# Proteus mirabilis fabZ, 3-hydroxyacyl-[acyl-carrier-protein] dehydratase FabZ

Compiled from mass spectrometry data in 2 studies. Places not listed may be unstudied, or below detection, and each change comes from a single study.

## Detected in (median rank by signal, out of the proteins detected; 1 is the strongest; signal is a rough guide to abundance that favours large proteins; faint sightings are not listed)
- biofilm (Proteus mirabilis with Escherichia coli)	no. 1100 of 5300 (1 study)
- cultured cells	no. 780 of 1700 (1 study)
- biofilm (Proteus mirabilis with Escherichia coli with Enterococcus faecalis)	no. 1600 of 5700 (1 study)
- biofilm (Proteus mirabilis with Enterococcus faecalis)	no. 1500 of 5000 (1 study)